ANAPC7, Anaphase promoting complex subunit 7, Chlorocebus sabaeus

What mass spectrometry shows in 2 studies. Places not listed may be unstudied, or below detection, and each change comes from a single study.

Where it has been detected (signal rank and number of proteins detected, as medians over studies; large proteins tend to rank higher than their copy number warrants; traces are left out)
* Vero E6 cells (Chlorocebus sabaeus with Severe acute respiratory syndrome coronavirus 2): rank 2400 of 6100 (1 study)
* Vero E6 cells: rank 2500 of 6100 (1 study)
* COS-7 cells: rank 2800 of 7900 (1 study)